Title: Caenorhabditis elegans tads-1, Temporal Asymmetry between Division of Sister cells

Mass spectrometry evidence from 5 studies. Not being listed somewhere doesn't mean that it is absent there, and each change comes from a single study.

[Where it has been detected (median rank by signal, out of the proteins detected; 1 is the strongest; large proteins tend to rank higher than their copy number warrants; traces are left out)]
  whole organism [#2600 of 5300 (1 study)]
  young adult [#3400 of 5400 (1 study)]

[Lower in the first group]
  day 6 vs day 0, wild type — insoluble protein aggregates from Caenorhabditis elegans — quantified only in wt D0 (n=3)
  added Hsp17 vs no added chaperone — soluble fraction of lysate from non-synchronized hsp-17 deletion Caenorhabditis elegans heated at 37 °C — 1.7-fold (n=4)
  tif-1A RNAi vs control RNAi at adult day 12 — whole adult Caenorhabditis elegans worms fed E. coli HT115 — 1.5-fold (n=5)